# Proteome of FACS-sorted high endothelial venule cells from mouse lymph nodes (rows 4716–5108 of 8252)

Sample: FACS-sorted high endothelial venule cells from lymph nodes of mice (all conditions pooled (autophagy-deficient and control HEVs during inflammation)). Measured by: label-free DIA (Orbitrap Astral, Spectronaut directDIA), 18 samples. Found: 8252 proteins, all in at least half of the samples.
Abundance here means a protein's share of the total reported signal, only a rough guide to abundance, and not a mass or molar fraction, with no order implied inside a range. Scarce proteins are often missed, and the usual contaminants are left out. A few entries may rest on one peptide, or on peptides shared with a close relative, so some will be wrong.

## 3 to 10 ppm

| Gene | Protein |
| --- | --- |
| Aatf | Protein AATF |
| Abhd5 | 1-acylglycerol-3-phosphate O-acyltransferase ABHD5 |
| Acot8 | Acyl-coenzyme A thioesterase 8 |
| Acsl3 | Fatty acid CoA ligase Acsl3 |
| Acy1 | Aminoacylase-1 |
| Adck1 | AarF domain-containing protein kinase 1 |
| Adcy9 | Adenylate cyclase type 9 |
| Adissp | Adipose-secreted signaling protein |
| Agfg2 | Arf-GAP domain and FG repeat-containing protein 2 |
| Ahsa2 | Activator of 90 kDa heat shock protein ATPase homolog 2 |
| Akap10 | A-kinase anchor protein 10, mitochondrial |
| Akap8l | A-kinase anchor protein 8-like |
| Aldh5a1 | Succinate-semialdehyde dehydrogenase, mitochondrial |
| Alg10b | Dol-P-Glc:Glc(2)Man(9)GlcNAc(2)-PP-Dol alpha-1,2-glucosyltransferase |
| Alg14 | UDP-N-acetylglucosamine transferase subunit ALG14 |
| Alg9 | Alpha-1,2-mannosyltransferase ALG9 |
| Als2cl | ALS2 C-terminal-like protein |
| Ankle2 | Ankyrin repeat and LEM domain-containing protein 2 |
| Apaf1 | Apoptotic protease-activating factor 1 |
| Aph1a | Gamma-secretase subunit APH-1A |
| Arhgap45 | Rho GTPase-activating protein 45 |
| Armc6 | Armadillo repeat-containing protein 6 |
| Atad2 | ATPase family AAA domain-containing protein 2 |
| Atf7 | Cyclic AMP-dependent transcription factor ATF-7 |
| Atl1 | Atlastin-1 |
| Atpaf1 | ATP synthase mitochondrial F1 complex assembly factor 1 |
| Atraid | All-trans retinoic acid-induced differentiation factor |
| B3galt6 | Beta-1,3-galactosyltransferase 6 |
| Bace2 | Beta-secretase 2 |
| Bad | Bcl2-associated agonist of cell death |
| Baz2b | Bromodomain adjacent to zinc finger domain protein 2B |
| BC024139 | cDNA sequence BC024139 |
| Bloc1s4 | Biogenesis of lysosome-related organelles complex 1 subunit 4 |
| Bmi1 | Polycomb complex protein BMI-1 |
| Bmp2k | BMP-2-inducible protein kinase |
| Bms1 | BMS1 homolog, ribosome assembly protein (Yeast) |
| Bnip3l | BCL2/adenovirus E1B 19 kDa protein-interacting protein 3-like |
| Brd1 | Bromodomain-containing protein 1 |
| Brd9 | Bromodomain-containing protein 9 |
| Bri3bp | BRI3-binding protein |
| Brpf1 | Peregrin |
| Bsdc1 | BSD domain-containing protein 1 |
| C1qtnf9 | Complement C1q and tumor necrosis factor-related protein 9 |
| Camlg | Guided entry of tail-anchored proteins factor CAMLG |
| Cask | Peripheral plasma membrane protein CASK |
| Cbll1 | E3 ubiquitin-protein ligase Hakai |
| Cbx7 | Chromobox protein homolog 7 |
| Ccdc127 | Coiled-coil domain-containing protein 127 |
| Ccdc51 | Mitochondrial potassium channel |
| Ccdc6 | Coiled-coil domain-containing protein 6 |
| Ccdc86 | Coiled-coil domain-containing protein 86 |
| Ccnyl1 | Cyclin-Y-like protein 1 |
| Cdc34b | Cell division cycle 34B |
| Cenpv | Centromere protein V |
| Cep135 | Centrosomal protein of 135 kDa |
| Champ1 | Chromosome alignment-maintaining phosphoprotein 1 |
| Chchd6 | MICOS complex subunit Mic25 |
| Chchd7 | Coiled-coil-helix-coiled-coil-helix domain-containing protein 7 |
| Chst14 | Carbohydrate sulfotransferase 14 |
| Ckmt1 | Creatine kinase U-type, mitochondrial |
| Clpb | Mitochondrial disaggregase |
| Cmss1 | Protein CMSS1 |
| Cmtm4 | CKLF-like MARVEL transmembrane domain-containing protein 4 |
| Cnot6l | CCR4-NOT transcription complex subunit 6-like |
| Coa5 | Cytochrome c oxidase assembly factor 5 |
| Cobll1 | Cordon-bleu protein-like 1 |
| Cog3 | Conserved oligomeric Golgi complex subunit 3 |
| Cog4 | Conserved oligomeric Golgi complex subunit 4 |
| Coil | Coilin |
| Col2a1 | Collagen alpha-1(II) chain |
| Commd4 | COMM domain-containing protein 4 |
| Coq4 | Ubiquinone biosynthesis protein COQ4 homolog, mitochondrial |
| Cox15 | Heme A synthase COX15 |
| Cox7a1 | Cytochrome c oxidase subunit 7A1, mitochondrial |
| Cpa1 | Carboxypeptidase A1 |
| Cpa3 | Mast cell carboxypeptidase A |
| Cript | Cysteine-rich PDZ-binding protein |
| Crocc | Rootletin |
| Crybg3 | Beta/gamma crystallin domain-containing protein 3 |
| Cryzl1 | Quinone oxidoreductase-like protein 1 |
| Csnk1e | Casein kinase I isoform epsilon |
| Cwc25 | Pre-mRNA-splicing factor CWC25 homolog |
| Cyb561d2 | Transmembrane reductase CYB561D2 |
| Cyb5d2 | Neuferricin |
| Daam1 | Disheveled-associated activator of morphogenesis 1 |
| Dars2 | Aspartate--tRNA ligase, mitochondrial |
| Dcaf13 | DDB1- and CUL4-associated factor 13 |
| Dcakd | Dephospho-CoA kinase domain-containing protein |
| Dcpp1 | Demilune cell and parotid protein 1 |
| Dcun1d5 | DCN1-like protein 5 |
| Ddx52 | Probable ATP-dependent RNA helicase DDX52 |
| Ddx56 | Probable ATP-dependent RNA helicase DDX56 |
| Dennd5a | DENN domain-containing protein 5A |
| Dennd5b | DENN domain-containing protein 5B |
| Dennd6a | Protein DENND6A |
| Deptor | DEP domain-containing mTOR-interacting protein |
| Dhfr | Dihydrofolate reductase |
| Dhrs13 | Dehydrogenase/reductase SDR family member 13 |
| Dhx36 | ATP-dependent DNA/RNA helicase DHX36 |
| Dhx58 | ATP-dependent RNA helicase DHX58 |
| Dmd | Dystrophin |
| Dnajb2 | DnaJ homolog subfamily B member 2 |
| Dolpp1 | Dolichyldiphosphatase 1 |
| Dop1b | Protein DOP1B |
| Dpep1 | Dipeptidase 1 |
| Efemp1 | EGF-containing fibulin-like extracellular matrix protein 1 |
| Eif2ak3 | Eukaryotic translation initiation factor 2-alpha kinase 3 |
| Eif2b2 | Translation initiation factor eIF2B subunit beta |
| Eif2b3 | Eukaryotic translation initiation factor 2B, subunit 3 |
| Eif2d | Eukaryotic translation initiation factor 2D |
| Entpd4 | Ectonucleoside triphosphate diphosphohydrolase 4 |
| F8a1 | 40-kDa huntingtin-associated protein |
| Fads1 | Acyl-CoA (8-3)-desaturase |
| Fam210a | Protein FAM210A |
| Fam78b | Protein FAM78B |
| Fbxo38 | F-box only protein 38 |
| Fcf1 | rRNA-processing protein FCF1 homolog |
| Fgfr1op2 | FGFR1 oncogene partner 2 homolog |
| Ftsj3 | pre-rRNA 2'-O-ribose RNA methyltransferase FTSJ3 |
| Fut4 | Alpha-(1,3)-fucosyltransferase 4 |
| Galnt10 | Polypeptide N-acetylgalactosaminyltransferase 10 |
| Galnt18 | Polypeptide N-acetylgalactosaminyltransferase 18 |
| Gamt | Guanidinoacetate N-methyltransferase |
| Gchfr | GTP cyclohydrolase 1 feedback regulatory protein |
| Gfod2 | Glucose-fructose oxidoreductase domain-containing protein 2 |
| Ggcx | Vitamin K-dependent gamma-carboxylase |
| Gigyf1 | GRB10-interacting GYF protein 1 |
| Glce | D-glucuronyl C5-epimerase |
| Gna12 | Guanine nucleotide-binding protein subunit alpha-12 |
| Gnao1 | Guanine nucleotide-binding protein G(o) subunit alpha |
| Golga1 | Golgin subfamily A member 1 |
| Gp1bb | Platelet glycoprotein Ib beta chain |
| Gprc5b | G-protein coupled receptor family C group 5 member B |
| Gpsm3 | G-protein-signaling modulator 3 |
| Gsta4 | Glutathione S-transferase A4 |
| Gtf2h5 | General transcription factor IIH subunit 5 |
| Gxylt1 | Glucoside xylosyltransferase 1 |
| Hacl1 | 2-hydroxyacyl-CoA lyase 1 |
| Hdac3 | Histone deacetylase 3 |
| Hdhd5 | Haloacid dehalogenase-like hydrolase domain-containing 5 |
| Heatr3 | HEAT repeat-containing protein 3 |
| Hira | Protein HIRA |
| Hmbs | Porphobilinogen deaminase |
| Hmgxb4 | HMG box domain containing 4 |
| Hsf1 | Heat shock factor protein 1 |
| Hspbp1 | Hsp70-binding protein 1 |
| Hycc1 | Hyccin |
| Hykk | Hydroxylysine kinase |
| Igfbp6 | Insulin-like growth factor-binding protein 6 |
| Igkv12-44 | Immunoglobulin kappa variable 12-44 |
| Il33 | Interleukin-33 |
| Imp3 | U3 small nucleolar ribonucleoprotein protein IMP3 |
| Inip | SOSS complex subunit C |
| Inpp5k | Inositol polyphosphate 5-phosphatase K |
| Iqgap2 | Ras GTPase-activating-like protein IQGAP2 |
| Irak1 | Interleukin-1 receptor-associated kinase 1 |
| Irak4 | Interleukin-1 receptor-associated kinase 4 |
| Irf2 | Interferon regulatory factor 2 |
| Isca1 | Iron-sulfur cluster assembly 1 homolog, mitochondrial |
| Kcmf1 | E3 ubiquitin-protein ligase KCMF1 |
| Kctd17 | Potassium channel tetramerisation domain containing 17 |
| Kdelr1 | ER lumen protein-retaining receptor 1 |
| Klkb1 | Plasma kallikrein |
| Kri1 | Protein KRI1 homolog |
| Kti12 | Protein KTI12 homolog |
| L3mbtl3 | Lethal(3)malignant brain tumor-like protein 3 |
| Laptm4a | Lysosomal-associated transmembrane protein 4A |
| Lig1 | DNA ligase 1 |
| Lig3 | DNA ligase 3 |
| Limd1 | LIM domain-containing protein 1 |
| Lonp2 | Lon protease homolog 2, peroxisomal |
| Lpgat1 | Acyl-CoA:lysophosphatidylglycerol acyltransferase 1 |
| Lrrc41 | Leucine-rich repeat-containing protein 41 |
| Lss | Lanosterol synthase |
| Ltn1 | E3 ubiquitin-protein ligase listerin |
| Lyve1 | Lymphatic vessel endothelial hyaluronic acid receptor 1 |
| Mad2l1 | Mitotic spindle assembly checkpoint protein MAD2A |
| Maip1 | m-AAA protease-interacting protein 1, mitochondrial |
| Map3k11 | Mitogen-activated protein kinase kinase kinase 11 |
| Map3k3 | Mitogen-activated protein kinase kinase kinase 3 |
| Map6 | Microtubule-associated protein 6 |
| Marchf5 | E3 ubiquitin-protein ligase MARCHF5 |
| Maz | Myc-associated zinc finger protein |
| Mdn1 | Midasin |
| Me3 | NADP-dependent malic enzyme, mitochondrial |
| Med14 | Mediator of RNA polymerase II transcription subunit 14 |
| Med17 | Mediator of RNA polymerase II transcription subunit 17 |
| Med20 | Mediator of RNA polymerase II transcription subunit 20 |
| Med24 | Mediator of RNA polymerase II transcription subunit 24 |
| Med30 | Mediator of RNA polymerase II transcription subunit 30 |
| Med4 | Mediator of RNA polymerase II transcription subunit 4 |
| Mef2d | Myocyte-specific enhancer factor 2D |
| Mertk | Tyrosine-protein kinase Mer |
| Mettl1 | tRNA (guanine-N(7)-)-methyltransferase |
| Mfsd6 | Major facilitator superfamily domain-containing protein 6 |
| Mga | MAX gene-associated protein |
| Micu1 | Calcium uptake protein 1, mitochondrial |
| Micu2 | Calcium uptake protein 2, mitochondrial |
| Morc3 | MORC family CW-type zinc finger protein 3 |
| Mrpl1 | Large ribosomal subunit protein uL1m |
| Mrpl2 | Large ribosomal subunit protein uL2m |
| Mrpl21 | Large ribosomal subunit protein bL21m |
| Mrpl32 | Large ribosomal subunit protein bL32m |
| Mrpl33 | Large ribosomal subunit protein bL33m |
| Mrpl57 | Large ribosomal subunit protein mL63 |
| Mrps17 | Small ribosomal subunit protein uS17m |
| Mrps18b | Small ribosomal subunit protein mS40 |
| Mrps35 | Small ribosomal subunit protein mS35 |
| Mrps6 | Small ribosomal subunit protein bS6m |
| Msh6 | DNA mismatch repair protein Msh6 |
| Msmo1 | Methylsterol monooxygenase 1 |
| Mtif2 | Translation initiation factor IF-2, mitochondrial |
| Mtmr12 | Myotubularin-related protein 12 |
| Mtmr9 | Myotubularin-related protein 9 |
| Mustn1 | Musculoskeletal embryonic nuclear protein 1 |
| Mvd | Diphosphomevalonate decarboxylase |
| N4bp3 | NEDD4-binding protein 3 |
| Naa20 | N-alpha-acetyltransferase 20 |
| Naalad2 | N-acetylated-alpha-linked acidic dipeptidase 2 |
| Ncam1 | Neural cell adhesion molecule 1 |
| Ncbp2as2 | RIKEN cDNA 0610012G03 gene |
| Ncoa7 | Nuclear receptor coactivator 7 |
| Ndc1 | Nucleoporin NDC1 |
| Ndrg2 | Protein NDRG2 |
| Nemf | Ribosome quality control complex subunit NEMF |
| Neu1 | Sialidase-1 |
| Nf2 | Merlin |
| Ninj1 | Ninjurin-1 |
| Nlrx1 | NLR family member X1 |
| Nme3 | Nucleoside diphosphate kinase 3 |
| Nod1 | Nucleotide-binding oligomerization domain-containing protein 1 |
| Nol10 | Nucleolar protein 10 |
| Notch1 | Neurogenic locus notch homolog protein 1 |
| Nsd3 | Histone-lysine N-methyltransferase NSD3 |
| Nudcd1 | NudC domain-containing protein 1 |
| Nup210 | Nuclear pore membrane glycoprotein 210 |
| Omd | Osteomodulin |
| Osbpl11 | Oxysterol-binding protein-related protein 11 |
| Osbpl2 | Oxysterol-binding protein-related protein 2 |
| P2rx7 | P2X purinoceptor 7 |
| Pacc1 | Proton-activated chloride channel |
| Pacsin1 | Protein kinase C and casein kinase substrate in neurons protein 1 |
| Pagr1a | PAXIP1-associated glutamate-rich protein 1A |
| Pam | Peptidyl-glycine alpha-amidating monooxygenase |
| Pear1 | Platelet endothelial aggregation receptor 1 |
| Pex10 | Peroxisome biogenesis factor 10 |
| Pex11b | Peroxisomal membrane protein 11B |
| Phactr4 | Phosphatase and actin regulator 4 |
| Phc3 | Polyhomeotic-like protein 3 |
| Pigg | GPI ethanolamine phosphate transferase 2 |
| Pih1d1 | PIH1 domain-containing protein 1 |
| Pikfyve | 1-phosphatidylinositol 3-phosphate 5-kinase |
| Pkd2 | Polycystin-2 |
| Pld2 | Phospholipase D2 |
| Pnisr | Arginine/serine-rich protein PNISR |
| Pnpla8 | Calcium-independent phospholipase A2-gamma |
| Pnpt1 | Polyribonucleotide nucleotidyltransferase 1, mitochondrial |
| Pof1b | Protein POF1B |
| Pold2 | DNA polymerase delta subunit 2 |
| Pole | DNA polymerase epsilon catalytic subunit A |
| Polr3f | DNA-directed RNA polymerase III subunit RPC6 |
| Pomgnt1 | Protein O-linked-mannose beta-1,2-N-acetylglucosaminyltransferase 1 |
| Pou2f1/Pou2f3 | POU domain, class 2, transcription factor 1 |
| Ppp4r1 | Serine/threonine-protein phosphatase 4 regulatory subunit 1 |
| Ppp4r3a | Serine/threonine-protein phosphatase 4 regulatory subunit 3A |
| Prkar2b | cAMP-dependent protein kinase type II-beta regulatory subunit |
| Prkd1 | Serine/threonine-protein kinase D1 |
| Proser2 | Proline and serine-rich protein 2 |
| Prpf18 | Pre-mRNA-splicing factor 18 |
| Psat1 | Phosphoserine aminotransferase |
| Psph | Phosphoserine phosphatase |
| Ptprk | Receptor-type tyrosine-protein phosphatase kappa |
| Q8K039 | Uncharacterized protein KIAA1143 homolog |
| Q8VE95 | UPF0598 protein C8orf82 homolog |
| Q99KU6 | Bombesin receptor-activated protein C6orf89 homolog |
| Qtrt1 | Queuine tRNA-ribosyltransferase catalytic subunit 1 |
| Rab3a | Ras-related protein Rab-3A |
| Rab4a | Ras-related protein Rab-4A |
| Rabl3 | Rab-like protein 3 |
| Raet1e | Retinoic acid early-inducible protein 1-epsilon |
| Raph1 | Ras association (RalGDS/AF-6) and pleckstrin homology domains 1 |
| Rars2 | Probable arginine--tRNA ligase, mitochondrial |
| Rcl1 | RNA 3'-terminal phosphate cyclase-like protein |
| Reps1 | RalBP1-associated Eps domain-containing protein 1 |
| Rgs12 | Regulator of G-protein signaling 12 |
| Rhot2 | Mitochondrial Rho GTPase 2 |
| Ring1 | E3 ubiquitin-protein ligase RING1 |
| Rmc1 | Regulator of MON1-CCZ1 complex |
| Rnf113a2 | Ring finger protein 113A2 |
| Rnf126 | E3 ubiquitin-protein ligase RNF126 |
| Rpp40 | Ribonuclease P protein subunit p40 |
| Rprd1a | Regulation of nuclear pre-mRNA domain-containing protein 1A |
| Rptor | Regulatory-associated protein of mTOR |
| Rtf2 | Replication termination factor 2 |
| Rtn4ip1 | NAD(P)H oxidoreductase RTN4IP1, mitochondrial |
| Rtp3 | Receptor-transporting protein 3 |
| Rwdd1 | RWD domain-containing protein 1 |
| Saysd1 | SAYSvFN domain-containing protein 1 |
| Scaf4 | SR-related and CTD-associated factor 4 |
| Scrn3 | Secernin-3 |
| Sde2 | Splicing regulator SDE2 |
| Sdhaf4 | Succinate dehydrogenase assembly factor 4, mitochondrial |
| Sec24a | Protein transport protein Sec24A |
| Selenos | Selenoprotein S |
| Senp3 | Sentrin-specific protease 3 |
| Septin3 | Neuronal-specific septin-3 |
| Setd1a | Histone-lysine N-methyltransferase SETD1A |
| Sfxn2 | Sideroflexin-2 |
| Sh2d3c | SH2 domain-containing protein 3C |
| Sh3bp5 | SH3 domain-binding protein 5 |
| Sh3kbp1 | SH3 domain-containing kinase-binding protein 1 |
| Sh3tc1 | SH3 domain and tetratricopeptide repeats 1 |
| Shc1 | SHC-transforming protein 1 |
| Shmt1 | Serine hydroxymethyltransferase, cytosolic |
| Sik2 | Serine/threonine-protein kinase SIK2 |
| Slc23a2 | Solute carrier family 23 member 2 |
| Slc25a35 | Solute carrier family 25 member 35 |
| Slc9a6 | Sodium/hydrogen exchanger 6 |
| Slco3a1 | Solute carrier organic anion transporter family member 3A1 |
| Snip1 | Smad nuclear-interacting protein 1 |
| Snx17 | Sorting nexin-17 |
| Sp2 | Transcription factor Sp2 |
| Spint2 | Kunitz-type protease inhibitor 2 |
| Spout1 | 28S rRNA (uridine-N(3))-methyltransferase |
| Srcap | Snf2-related CREBBP activator protein |
| Srek1 | Splicing regulatory glutamine/lysine-rich protein 1 |
| Srf | Serum response factor |
| Ss18l2 | SS18-like protein 2 |
| Stard3nl | STARD3 N-terminal-like protein |
| Stxbp2 | Syntaxin-binding protein 2 |
| Stxbp5 | Syntaxin-binding protein 5 |
| Taf4 | TATA-box binding protein associated factor 4 |
| Tapt1 | Transmembrane anterior posterior transformation protein 1 |
| Tasor | Protein TASOR |
| Tbcel | Tubulin-specific chaperone cofactor E-like protein |
| Tbkbp1 | TANK-binding kinase 1-binding protein 1 |
| Tead1 | Transcriptional enhancer factor TEF-1 |
| Thada | tRNA (32-2'-O)-methyltransferase regulator THADA |
| Thg1l | Probable tRNA(His) guanylyltransferase |
| Thumpd3 | tRNA (guanine(6)-N(2))-methyltransferase THUMP3 |
| Timm29 | Mitochondrial import inner membrane translocase subunit Tim29 |
| Tjap1 | Tight junction-associated protein 1 |
| Tle5 | TLE family member 5 |
| Tlr2 | Toll-like receptor 2 |
| Tmed1 | Transmembrane emp24 domain-containing protein 1 |
| Tmem179b | Transmembrane protein 179B |
| Tmem51 | Transmembrane protein 51 |
| Tmem68 | DGAT1/2-independent enzyme synthesizing storage lipids |
| Tnfaip8l1 | Tumor necrosis factor alpha-induced protein 8-like protein 1 |
| Tnfaip8l2 | Tumor necrosis factor alpha-induced protein 8-like protein 2 |
| Tnfrsf10b | Tumor necrosis factor receptor superfamily member 10B |
| Tnip1 | TNFAIP3-interacting protein 1 |
| Tomm40l | Mitochondrial import receptor subunit TOM40B |
| Top2a | DNA topoisomerase 2-alpha |
| Tor4a | Torsin-4A |
| Trav3-3 | T cell receptor alpha variable 3-3 |
| Trmt5 | tRNA (guanine(37)-N(1))-methyltransferase |
| Trmt61a | tRNA (adenine(58)-N(1))-methyltransferase catalytic subunit TRMT61A |
| Trpv2 | Transient receptor potential cation channel subfamily V member 2 |
| Tsc22d3 | TSC22 domain family protein 3 |
| Tspan8 | Tetraspanin-8 |
| Tvp23b | Golgi apparatus membrane protein TVP23 homolog B |
| Ube2f | NEDD8-conjugating enzyme UBE2F |
| Ube2r2 | Ubiquitin-conjugating enzyme E2 R2 |
| Ube2v2 | Ubiquitin-conjugating enzyme E2 variant 2 |
| Ube3c | Ubiquitin-protein ligase E3C |
| Ube4a | Ubiquitin conjugation factor E4 A |
| Ubl3 | Ubiquitin-like protein 3 |
| Uhrf1 | E3 ubiquitin-protein ligase UHRF1 |
| Usp25 | Ubiquitin carboxyl-terminal hydrolase 25 |
| Usp3 | Ubiquitin carboxyl-terminal hydrolase 3 |
| Usp8 | Ubiquitin carboxyl-terminal hydrolase 8 |
| Utp23 | rRNA-processing protein UTP23 homolog |
| Uxs1 | UDP-glucuronic acid decarboxylase 1 |
| Vangl1 | Vang-like protein 1 |
| Vcam1 | Vascular cell adhesion protein 1 |
| Vcpip1 | Deubiquitinating protein VCPIP1 |
| Vegfa | Vascular endothelial growth factor A, long form |
| Vipas39 | Spermatogenesis-defective protein 39 homolog |
| Vmac | Vimentin-type intermediate filament-associated coiled-coil protein |
| Vps53 | Vacuolar protein sorting-associated protein 53 homolog |
| Wars2 | Tryptophan--tRNA ligase, mitochondrial |
| Wdr74 | WD repeat-containing protein 74 |
| Wdr75 | WD repeat-containing protein 75 |
| Wdr83os | PAT complex subunit Asterix |
| Wwp1 | NEDD4-like E3 ubiquitin-protein ligase WWP1 |
| Xpot | Exportin-T |
| Zfp384 | Zinc finger protein 384 |
| Zfp41 | Zinc finger protein 41 |
| Znf366 | Zinc finger protein 366 |
| Znf800 | Zinc finger protein 800 |
| Zpr1 | Zinc finger protein ZPR1 |
| Zzef1 | Zinc finger ZZ-type and EF-hand domain-containing protein 1 |